# PLEOSDRAFT_152448 (Aldo_ket_red domain-containing protein), Pleurotus ostreatus

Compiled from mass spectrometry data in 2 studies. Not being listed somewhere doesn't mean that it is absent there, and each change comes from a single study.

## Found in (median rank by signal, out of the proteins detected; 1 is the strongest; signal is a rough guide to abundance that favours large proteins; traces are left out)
- cultured cells; rank 1100 of 3500 (2 studies, 500 to 1800)

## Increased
- Pleurotus ostreatus mycelium grown in submerged culture | xylose only vs glucose only as carbon source | 6.3x (n=2)
- Pleurotus ostreatus mycelium grown in submerged culture | 70% glucose/30% xylose vs glucose only as carbon source | 1.6x (n=2)
- Pleurotus ostreatus mycelium grown in submerged culture | 30% glucose/70% xylose vs glucose only as carbon source | 2.5x (n=2)